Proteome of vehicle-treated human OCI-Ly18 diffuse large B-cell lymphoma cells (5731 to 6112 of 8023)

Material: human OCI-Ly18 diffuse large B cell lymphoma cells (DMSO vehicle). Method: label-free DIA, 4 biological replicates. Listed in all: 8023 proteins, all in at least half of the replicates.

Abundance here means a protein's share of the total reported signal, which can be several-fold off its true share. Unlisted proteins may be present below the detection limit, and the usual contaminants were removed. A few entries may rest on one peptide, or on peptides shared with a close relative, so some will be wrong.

rank	gene	description	abundance (ppm)
5731	VPS13D	Intermembrane lipid transfer protein VPS13D	4.9
5732	HYCC1	Hyccin	4.9
5733	PTDSS2	Phosphatidylserine synthase 2	4.9
5734	GNPNAT1	Glucosamine 6-phosphate N-acetyltransferase	4.9
5735	SLC30A6	Zinc transporter 6	4.9
5736	ELAC1	Zinc phosphodiesterase ELAC protein 1	4.9
5737	BCL11A	BCL11 transcription factor A	4.9
5738	DTNB	Dystrobrevin beta	4.9
5739	ZNF629	Zinc finger protein 629	4.9
5740	CACUL1	CDK2-associated and cullin domain-containing protein 1	4.9
5741	ANKS1A	Ankyrin repeat and SAM domain-containing protein 1A	4.9
5742	BBX	HMG box transcription factor BBX	4.9
5743	ZBTB33	Transcriptional regulator Kaiso	4.9
5744	HDAC3	Histone deacetylase 3	4.9
5745	CCDC88B	Coiled-coil domain-containing protein 88B	4.9
5746	TTF1	Transcription termination factor 1	4.9
5747	CENPS	Centromere protein S	4.9
5748	BCAS3	BCAS3 microtubule associated cell migration factor	4.9
5749	SLC35F2	Solute carrier family 35 member F2	4.8
5750	RAD51	DNA repair protein RAD51 homolog 1	4.8
5751	CLMN	Calmin	4.8
5752	MRPL32	Large ribosomal subunit protein bL32m	4.8
5753	LMO7	LIM domain only protein 7	4.8
5754	MPP7	MAGUK p55 subfamily member 7	4.8
5755	RIPK2	Receptor-interacting serine/threonine-protein kinase 2	4.8
5756	CBLB	E3 ubiquitin-protein ligase CBL-B	4.8
5757	CAMSAP3	Calmodulin-regulated spectrin-associated protein 3	4.8
5758	LRRN1	Leucine-rich repeat neuronal protein 1	4.8
5759	DEPDC5	GATOR1 complex protein DEPDC5	4.8
5760	TSPAN13/TSPAN31	Tetraspanin-13	4.8
5761	SHQ1	Protein SHQ1 homolog	4.8
5762	AHDC1	Transcription factor Gibbin	4.8
5763	SPINT1	Kunitz-type protease inhibitor 1	4.8
5764	ACADS	Short-chain specific acyl-CoA dehydrogenase, mitochondrial	4.8
5765	IFT70A	Intraflagellar transport protein 70A	4.8
5766	NAV1	Neuron navigator 1	4.8
5767	TATDN2	3'-5' RNA nuclease TATDN2	4.8
5768	MFSD1	Lysosomal dipeptide transporter MFSD1	4.8
5769	RIPOR1	Rho family-interacting cell polarization regulator 1	4.8
5770	DVL3	Segment polarity protein dishevelled homolog DVL-3	4.8
5771	VMP1	Vacuole membrane protein 1	4.8
5772	QSER1	Glutamine and serine-rich protein 1	4.7
5773	SLC39A10	Zinc transporter ZIP10	4.7
5774	MEAK7	MTOR-associated protein MEAK7	4.7
5775	GOLGA4	Golgin subfamily A member 4	4.7
5776	COMTD1	Catechol O-methyltransferase domain-containing protein 1	4.7
5777	SLX4	Structure-specific endonuclease subunit SLX4	4.7
5778	ARL5A	ADP-ribosylation factor-like protein 5A	4.7
5779	BIRC5	Baculoviral IAP repeat-containing protein 5	4.7
5780	TEAD4	Transcriptional enhancer factor TEF-3	4.7
5781	MAP3K21	Mitogen-activated protein kinase kinase kinase 21	4.7
5782	ZFYVE19	Abscission/NoCut checkpoint regulator	4.7
5783	MMS22L	Protein MMS22-like	4.7
5784	IL10RB	Interleukin-10 receptor subunit beta	4.7
5785	KLHL7	Kelch-like protein 7	4.7
5786	TMEM258	Dolichyl-diphosphooligosaccharide--protein glycosyltransferase subunit TMEM258	4.7
5787	ZNF646	Zinc finger protein 646	4.7
5788	NFYA	Nuclear transcription factor Y subunit alpha	4.7
5789	ZNF460	Zinc finger protein 460	4.7
5790	NHLRC3	NHL repeat-containing protein 3	4.7
5791	HLCS	Biotin--protein ligase	4.7
5792	UCK1	Uridine-cytidine kinase 1	4.7
5793	KIF3A	Kinesin-like protein KIF3A	4.7
5794	TSC22D4	TSC22 domain family protein 4	4.7
5795	ANKRD54	Ankyrin repeat domain-containing protein 54	4.7
5796	MEA1	Male-enhanced antigen 1	4.7
5797	CSNK1E	Casein kinase I isoform epsilon	4.6
5798	S100A13	Protein S100-A13	4.6
5799	SMYD2	N-lysine methyltransferase SMYD2	4.6
5800	ZNF280D	Zinc finger protein 280D	4.6
5801	ING1	Inhibitor of growth protein 1	4.6
5802	TUBAL3	Tubulin alpha chain-like 3	4.6
5803	ZNF330	Zinc finger protein 330	4.6
5804	ENTPD4	Ectonucleoside triphosphate diphosphohydrolase 4	4.6
5805	CKAP2L	Cytoskeleton-associated protein 2-like	4.6
5806	LDAF1	Lipid droplet assembly factor 1	4.6
5807	GLUL	Glutamine synthetase	4.6
5808	ITPK1	Inositol-tetrakisphosphate 1-kinase	4.6
5809	SEC14L1	SEC14-like protein 1	4.6
5810	USP1	Ubiquitin carboxyl-terminal hydrolase 1	4.6
5811	PPP3CC	Serine/threonine-protein phosphatase 2B catalytic subunit gamma isoform	4.6
5812	ARL5B	ADP-ribosylation factor-like protein 5B	4.6
5813	COQ7	NADPH-dependent 3-demethoxyubiquinone 3-hydroxylase, mitochondrial	4.6
5814	C3orf38	Uncharacterized protein C3orf38	4.6
5815	FBRSL1	Fibrosin-1-like protein	4.6
5816	MED22	Mediator of RNA polymerase II transcription subunit 22	4.6
5817	PDK2	[Pyruvate dehydrogenase (acetyl-transferring)] kinase isozyme 2, mitochondrial	4.6
5818	ASRGL1	Isoaspartyl peptidase/L-asparaginase	4.6
5819	CLN3	Battenin	4.6
5820	UGCG	Ceramide glucosyltransferase	4.6
5821	XPA	DNA repair protein complementing XP-A cells	4.6
5822	MCRIP2	MAPK regulated corepressor interacting protein 2	4.6
5823	ZNF106	Zinc finger protein 106	4.6
5824	TPRG1L	Tumor protein p63-regulated gene 1-like protein	4.6
5825	FLCN	Folliculin	4.6
5826	CCNC	Cyclin-C	4.5
5827	MRPL35	Large ribosomal subunit protein bL35m	4.5
5828	CEP350	Centrosome-associated protein 350	4.5
5829	RGS14	Regulator of G-protein signaling 14	4.5
5830	FAM120C	Constitutive coactivator of PPAR-gamma-like protein 2	4.5
5831	SIRT2	NAD-dependent protein deacetylase sirtuin-2	4.5
5832	FCSK	L-fucose kinase	4.5
5833	NDRG2	Protein NDRG2	4.5
5834	CASTOR2	Cytosolic arginine sensor for mTORC1 subunit 2	4.5
5835	PEX5	Peroxisomal targeting signal 1 receptor	4.5
5836	NAXD	ATP-dependent (S)-NAD(P)H-hydrate dehydratase	4.5
5837	TRMU	Mitochondrial tRNA-specific 2-thiouridylase 1	4.5
5838	OGFOD3	2-oxoglutarate and iron-dependent oxygenase domain-containing protein 3	4.5
5839	FBXL20	F-box/LRR-repeat protein 20	4.5
5840	TJAP1	Tight junction-associated protein 1	4.5
5841	DOCK9	Dedicator of cytokinesis protein 9	4.5
5842	APEX2	DNA-(apurinic or apyrimidinic site) endonuclease 2	4.5
5843	DYRK2	Dual specificity tyrosine-phosphorylation-regulated kinase 2	4.5
5844	TLR9	Toll-like receptor 9	4.5
5845	UBTD2	Ubiquitin domain-containing protein 2	4.5
5846	DNM3	Dynamin-3	4.5
5847	KRT8	Keratin, type II cytoskeletal 8	4.5
5848	VCPKMT	Protein N-lysine methyltransferase METTL21D	4.5
5849	GLT8D1	Glycosyltransferase 8 domain-containing protein 1	4.5
5850	CEP95	Centrosomal protein of 95 kDa	4.5
5851	HPS5	BLOC-2 complex member HPS5	4.5
5852	MMAA	Methylmalonic aciduria type A protein, mitochondrial	4.4
5853	WNK2	Serine/threonine-protein kinase WNK2	4.4
5854	LMBRD1	Lysosomal cobalamin transport escort protein LMBD1	4.4
5855	CCDC138	Coiled-coil domain-containing protein 138	4.4
5856	RASSF5	Ras association domain-containing protein 5	4.4
5857	BICRA	BRD4-interacting chromatin-remodeling complex-associated protein	4.4
5858	NAGPA	N-acetylglucosamine-1-phosphodiester alpha-N-acetylglucosaminidase	4.4
5859	SLC29A2	Equilibrative nucleoside transporter 2	4.4
5860	ACOX3	Peroxisomal acyl-coenzyme A oxidase 3	4.4
5861	BAP1	Ubiquitin carboxyl-terminal hydrolase BAP1	4.4
5862	HYCC2	Hyccin 2	4.4
5863	CPD	Carboxypeptidase D	4.4
5864	LRRC41	Leucine-rich repeat-containing protein 41	4.4
5865	TTC33	Tetratricopeptide repeat protein 33	4.4
5866	RERE	Arginine-glutamic acid dipeptide repeats protein	4.4
5867	USF1	Upstream stimulatory factor 1	4.4
5868	DCP2	m7GpppN-mRNA hydrolase	4.4
5869	TFDP3	Transcription factor Dp family member 3	4.4
5870	DIPK2A	Divergent protein kinase domain 2A	4.4
5871	ARHGAP11A	Rho GTPase-activating protein 11A	4.4
5872	ABHD17B	Alpha/beta hydrolase domain-containing protein 17B	4.4
5873	MED19	Mediator of RNA polymerase II transcription subunit 19	4.4
5874	ICE1	Little elongation complex subunit 1	4.4
5875	PDSS2	All trans-polyprenyl-diphosphate synthase PDSS2	4.4
5876	REXO1	RNA exonuclease 1 homolog	4.4
5877	SLC35E1	Solute carrier family 35 member E1	4.4
5878	DIAPH3	Protein diaphanous homolog 3	4.4
5879	YOD1	Ubiquitin thioesterase OTU1	4.4
5880	ATP9B	Probable phospholipid-transporting ATPase IIB	4.4
5881	MORC3	MORC family CW-type zinc finger protein 3	4.3
5882	MINPP1	Multiple inositol polyphosphate phosphatase 1	4.3
5883	DNA2	DNA replication ATP-dependent helicase/nuclease DNA2	4.3
5884	MRPL42	Large ribosomal subunit protein mL42	4.3
5885	PDE4B	3',5'-cyclic-AMP phosphodiesterase 4B	4.3
5886	EVL	Ena/VASP-like protein	4.3
5887	TAF1	Transcription initiation factor TFIID subunit 1	4.3
5888	MLLT6	Protein AF-17	4.3
5889	PHC1	Polyhomeotic-like protein 1	4.3
5890	NDFIP1	NEDD4 family-interacting protein 1	4.3
5891	CLK3	Dual specificity protein kinase CLK3	4.3
5892	LGR4	Leucine-rich repeat-containing G-protein coupled receptor 4	4.3
5893	PARD6B	Partitioning defective 6 homolog beta	4.3
5894	ARHGAP19	Rho GTPase-activating protein 19	4.3
5895	ACAP1	Arf-GAP with coiled-coil, ANK repeat and PH domain-containing protein 1	4.3
5896	ACP6	Lysophosphatidic acid phosphatase type 6	4.3
5897	ZNF225	Zinc finger protein 225	4.3
5898	S100PBP	S100P-binding protein	4.3
5899	KIF3B	Kinesin-like protein KIF3B	4.3
5900	NAPB	Beta-soluble NSF attachment protein	4.3
5901	FBXO9	F-box only protein 9	4.3
5902	HECA	Headcase protein homolog	4.3
5903	RUFY3	Protein RUFY3	4.3
5904	NLRX1	NLR family member X1	4.3
5905	BAIAP2L1	BAR/IMD domain-containing adapter protein 2-like 1	4.3
5906	POLR3GL	DNA-directed RNA polymerase III subunit RPC7-like	4.3
5907	SLC16A10	Monocarboxylate transporter 10	4.3
5908	MAP2K5	Dual specificity mitogen-activated protein kinase kinase 5	4.3
5909	RRN3	RNA polymerase I-specific transcription initiation factor RRN3	4.3
5910	MTMR9	Myotubularin-related protein 9	4.3
5911	RAB5IF	GEL complex subunit OPTI	4.3
5912	ITPKB	Inositol-trisphosphate 3-kinase B	4.3
5913	NPAT	Protein NPAT	4.3
5914	PANX1	Pannexin-1	4.3
5915	CNEP1R1	Nuclear envelope phosphatase-regulatory subunit 1	4.3
5916	ZCCHC17	Zinc finger CCHC domain-containing protein 17	4.3
5917	STIM2	Stromal interaction molecule 2	4.2
5918	POLR3K	DNA-directed RNA polymerase III subunit RPC10	4.2
5919	RAB28	Ras-related protein Rab-28	4.2
5920	PPP3CB	Serine/threonine-protein phosphatase 2B catalytic subunit beta isoform	4.2
5921	POLR3H	DNA-directed RNA polymerase III subunit RPC8	4.2
5922	MCTP2	Multiple C2 and transmembrane domain-containing protein 2	4.2
5923	SURF2	Surfeit locus protein 2	4.2
5924	FOXP4	Forkhead box protein P4	4.2
5925	POLM	DNA-directed DNA/RNA polymerase mu	4.2
5926	CDC25B	M-phase inducer phosphatase 2	4.2
5927	NAA38	N-alpha-acetyltransferase 38, NatC auxiliary subunit	4.2
5928	AKAP10	A-kinase anchor protein 10, mitochondrial	4.2
5929	NTAN1	Protein N-terminal asparagine amidohydrolase	4.2
5930	SIRT3	NAD-dependent protein deacetylase sirtuin-3, mitochondrial	4.2
5931	ZNF672	Zinc finger protein 672	4.2
5932	PLEKHO2	Pleckstrin homology domain-containing family O member 2	4.2
5933	VHL	von Hippel-Lindau disease tumor suppressor	4.2
5934	ACBD5	Acyl-CoA-binding domain-containing protein 5	4.2
5935	VDR	Vitamin D3 receptor	4.2
5936	KIF24	Kinesin-like protein KIF24	4.2
5937	CHKB	Choline/ethanolamine kinase	4.2
5938	NDUFAF1	Complex I intermediate-associated protein 30, mitochondrial	4.2
5939	SUV39H2	Histone-lysine N-methyltransferase SUV39H2	4.2
5940	CEP128	Centrosomal protein of 128 kDa	4.2
5941	YBEY	Endoribonuclease YbeY	4.2
5942	RASA1	Ras GTPase-activating protein 1	4.2
5943	ITFG1	T-cell immunomodulatory protein	4.2
5944	BMP3	Bone morphogenetic protein 3	4.2
5945	RAB29	Ras-related protein Rab-7L1	4.2
5946	FTSJ1	tRNA (cytidine(32)/guanosine(34)-2'-O)-methyltransferase	4.2
5947	ACAP3	Arf-GAP with coiled-coil, ANK repeat and PH domain-containing protein 3	4.2
5948	GLTP	Glycolipid transfer protein	4.2
5949	TRADD	Tumor necrosis factor receptor type 1-associated DEATH domain protein	4.2
5950	HELB	DNA helicase B	4.2
5951	LPCAT2	Lysophosphatidylcholine acyltransferase 2	4.2
5952	TSTD2	Thiosulfate sulfurtransferase/rhodanese-like domain-containing protein 2	4.2
5953	AGO1	Protein argonaute-1	4.1
5954	IFT81	Intraflagellar transport protein 81 homolog	4.1
5955	ZNF816	Zinc finger protein 816	4.1
5956	WDTC1	WD and tetratricopeptide repeats protein 1	4.1
5957	SFI1	Protein SFI1 homolog	4.1
5958	TCF12	Transcription factor 12	4.1
5959	CRIPT	Cysteine-rich PDZ-binding protein	4.1
5960	REST	RE1-silencing transcription factor	4.1
5961	NAAA	N-acylethanolamine-hydrolyzing acid amidase	4.1
5962	NCOA4	Nuclear receptor coactivator 4	4.1
5963	ABHD5	1-acylglycerol-3-phosphate O-acyltransferase ABHD5	4.1
5964	GPBP1	Vasculin	4.1
5965	USP33	Ubiquitin carboxyl-terminal hydrolase 33	4.1
5966	CRYBG3	Very large A-kinase anchor protein	4.1
5967	UBAP1	Ubiquitin-associated protein 1	4.1
5968	STK25	Serine/threonine-protein kinase 25	4.1
5969	SMIM8	Small integral membrane protein 8	4.1
5970	SPPL2B	Signal peptide peptidase-like 2B	4.1
5971	PCNX3	Pecanex-like protein 3	4.1
5972	ZCCHC2	Zinc finger CCHC domain-containing protein 2	4.1
5973	CAPG	Macrophage-capping protein	4.1
5974	DENND4A	C-myc promoter-binding protein	4.1
5975	FBXO28	F-box only protein 28	4.1
5976	DPP7	Dipeptidyl peptidase 2	4.1
5977	TBL1X	F-box-like/WD repeat-containing protein TBL1X	4.1
5978	LACTB	Serine beta-lactamase-like protein LACTB, mitochondrial	4.1
5979	MCOLN2	Mucolipin-2	4.1
5980	DDHD1	Phospholipase DDHD1	4.1
5981	GDE1	Glycerophosphodiester phosphodiesterase 1	4.1
5982	RBCK1	RanBP-type and C3HC4-type zinc finger-containing protein 1	4.1
5983	CCDC85B	Coiled-coil domain-containing protein 85B	4.1
5984	TPPP	Tubulin polymerization-promoting protein	4.1
5985	SS18	Protein SSXT	4.1
5986	EVI5L	EVI5-like protein	4.1
5987	MLLT11	Protein AF1q	4.1
5988	TRAF3	TNF receptor-associated factor 3	4.1
5989	UQCR11	Cytochrome b-c1 complex subunit 10	4.1
5990	DENND6A	Protein DENND6A	4
5991	ZBTB14	Zinc finger and BTB domain-containing protein 14	4
5992	SPG11	Spatacsin	4
5993	KLHL9	Kelch-like protein 9	4
5994	E2F8	Transcription factor E2F8	4
5995	CTDNEP1	CTD nuclear envelope phosphatase 1	4
5996	INPP4A	Inositol polyphosphate-4-phosphatase type I A	4
5997	TAF6L	TAF6-like RNA polymerase II p300/CBP-associated factor-associated factor 65 kDa subunit 6L	4
5998	DECR2	Peroxisomal 2,4-dienoyl-CoA reductase [(3E)-enoyl-CoA-producing]	4
5999	IFT22	Intraflagellar transport protein 22 homolog	4
6000	FBXO11	F-box only protein 11	4
6001	ARPP21	cAMP-regulated phosphoprotein 21	4
6002	XRCC3	DNA repair protein XRCC3	4
6003	PDE4DIP	Myomegalin	4
6004	MICALL1	MICAL-like protein 1	4
6005	AP1S2	AP-1 complex subunit sigma-2	4
6006	ZNF639	Zinc finger protein 639	4
6007	ZFTRAF1	Zinc finger TRAF-type-containing protein 1	4
6008	LONP2	Lon protease homolog 2, peroxisomal	4
6009	NPRL3	GATOR1 complex protein NPRL3	4
6010	MITD1	MIT domain-containing protein 1	4
6011	NISCH	Nischarin	4
6012	FBLN1	Fibulin-1	4
6013	DPH1	2-(3-amino-3-carboxypropyl)histidine synthase subunit 1	4
6014	ABHD15	Protein ABHD15	3.9
6015	MAN1A2	Mannosyl-oligosaccharide 1,2-alpha-mannosidase IB	3.9
6016	RGS19	Regulator of G-protein signaling 19	3.9
6017	PPFIBP2	Liprin-beta-2	3.9
6018	STX18	Syntaxin-18	3.9
6019	PTOV1	Prostate tumor-overexpressed gene 1 protein	3.9
6020	KLHL6	Kelch-like protein 6	3.9
6021	H6PD	GDH/6PGL endoplasmic bifunctional protein	3.9
6022	DNAJC30	DnaJ homolog subfamily C member 30, mitochondrial	3.9
6023	ABHD3	Phospholipase ABHD3	3.9
6024	DGKH	Diacylglycerol kinase eta	3.9
6025	SHKBP1	SH3KBP1-binding protein 1	3.9
6026	TCIRG1	V-type proton ATPase 116 kDa subunit a 3	3.9
6027	EPB41L5	Band 4.1-like protein 5	3.9
6028	GLYCTK	Glycerate kinase	3.9
6029	R3HDM1	R3H domain-containing protein 1	3.9
6030	NSD1	Histone-lysine N-methyltransferase, H3 lysine-36 specific	3.9
6031	DCAF6	DDB1- and CUL4-associated factor 6	3.9
6032	CYRIA	CYFIP-related Rac1 interactor A	3.9
6033	TOR3A	Torsin-3A	3.9
6034	ARID3A	AT-rich interactive domain-containing protein 3A	3.9
6035	TP53	Cellular tumor antigen p53	3.9
6036	MBOAT7	Membrane-bound acylglycerophosphatidylinositol O-acyltransferase MBOAT7	3.9
6037	KDM4A	Lysine-specific demethylase 4A	3.9
6038	AGGF1	Angiogenic factor with G patch and FHA domains 1	3.9
6039	UNC119	Protein unc-119 homolog A	3.9
6040	MAD2L1BP	MAD2L1-binding protein	3.9
6041	ALG10	Dol-P-Glc:Glc(2)Man(9)GlcNAc(2)-PP-Dol alpha-1,2-glucosyltransferase	3.8
6042	WWC3	Protein WWC3	3.8
6043	OXSM	3-oxoacyl-[acyl-carrier-protein] synthase, mitochondrial	3.8
6044	HLA-DOA	HLA class II histocompatibility antigen, DO alpha chain	3.8
6045	INTS15	Integrator complex subunit 15	3.8
6046	PYGO2	Pygopus homolog 2	3.8
6047	MOB4	MOB-like protein phocein	3.8
6048	ERICH1	Glutamate-rich protein 1	3.8
6049	MPP1	55 kDa erythrocyte membrane protein	3.8
6050	MANBAL	Protein MANBAL	3.8
6051	EDEM1	ER degradation-enhancing alpha-mannosidase-like protein 1	3.8
6052	COQ8B	Atypical kinase COQ8B, mitochondrial	3.8
6053	SGTB	Small glutamine-rich tetratricopeptide repeat-containing protein beta	3.8
6054	IFT122	Intraflagellar transport protein 122 homolog	3.8
6055	TUSC2	Tumor suppressor candidate 2	3.8
6056	TMBIM6	Bax inhibitor 1	3.8
6057	SREBF2	Sterol regulatory element-binding protein 2	3.8
6058	ITGA2	Integrin alpha-2	3.8
6059	MAST1	Microtubule-associated serine/threonine-protein kinase 1	3.8
6060	MPV17L2	Mpv17-like protein 2	3.8
6061	ZCCHC9	Zinc finger CCHC domain-containing protein 9	3.8
6062	BLOC1S2	Biogenesis of lysosome-related organelles complex 1 subunit 2	3.8
6063	NQO1	NAD(P)H dehydrogenase [quinone] 1	3.8
6064	PCBD2	Pterin-4-alpha-carbinolamine dehydratase 2	3.8
6065	ZMIZ2	Zinc finger MIZ domain-containing protein 2	3.8
6066	TAF5L	TAF5-like RNA polymerase II p300/CBP-associated factor-associated factor 65 kDa subunit 5L	3.8
6067	TNRC6A	Trinucleotide repeat-containing gene 6A protein	3.8
6068	EPC2	Enhancer of polycomb homolog 2	3.8
6069	LDLRAP1	Low density lipoprotein receptor adapter protein 1	3.7
6070	PRDM2	PR domain zinc finger protein 2	3.7
6071	NANP	N-acylneuraminate-9-phosphatase	3.7
6072	COA6	Cytochrome c oxidase assembly factor 6 homolog	3.7
6073	FKBPL	FK506-binding protein-like	3.7
6074	DDX11	ATP-dependent DNA helicase DDX11	3.7
6075	SIRT7	NAD-dependent protein deacetylase sirtuin-7	3.7
6076	MACO1	Macoilin	3.7
6077	ARHGEF12	Rho guanine nucleotide exchange factor 12	3.7
6078	CD82	CD82 antigen	3.7
6079	YIF1A	Protein YIF1A	3.7
6080	SLC39A1	Zinc transporter ZIP1	3.7
6081	PDCD2L	Programmed cell death protein 2-like	3.7
6082	RAB12	Ras-related protein Rab-12	3.7
6083	MVP	Major vault protein	3.7
6084	SGO2	Shugoshin 2	3.7
6085	ID3	DNA-binding protein inhibitor ID-3	3.7
6086	EMC6	ER membrane protein complex subunit 6	3.7
6087	AS3MT	Arsenite methyltransferase	3.7
6088	SMIM13	Small integral membrane protein 13	3.7
6089	GORAB	RAB6-interacting golgin	3.7
6090	CORO2A	Coronin-2A	3.7
6091	ELP5	Elongator complex protein 5	3.7
6092	HDAC9	Histone deacetylase 9	3.7
6093	RNF13	E3 ubiquitin-protein ligase RNF13	3.7
6094	RYBP	RING1 and YY1-binding protein	3.7
6095	RUSF1	RUS family member 1	3.7
6096	AMMECR1	Nuclear protein AMMECR1	3.7
6097	PNPLA8	Calcium-independent phospholipase A2-gamma	3.7
6098	TAF9B	Transcription initiation factor TFIID subunit 9B	3.7
6099	KMT2C	Histone-lysine N-methyltransferase 2C	3.7
6100	HECW2	E3 ubiquitin-protein ligase HECW2	3.7
6101	JUND	Transcription factor JunD	3.7
6102	LRCH4	Leucine-rich repeat and calponin homology domain-containing protein 4	3.7
6103	NXPH4	Neurexophilin-4	3.7
6104	PWWP2A	PWWP domain-containing protein 2A	3.7
6105	CCNY	Cyclin-Y	3.7
6106	GALNT14	Polypeptide N-acetylgalactosaminyltransferase 14	3.7
6107	NCR3LG1	Natural cytotoxicity triggering receptor 3 ligand 1	3.7
6108	PPTC7	Protein phosphatase PTC7 homolog	3.7
6109	RALGAPA1	Ral GTPase-activating protein subunit alpha-1	3.6
6110	OSBPL7	Oxysterol-binding protein-related protein 7	3.6
6111	ANAPC16	Anaphase-promoting complex subunit 16	3.6
6112	TPCN1	Two pore channel protein 1	3.6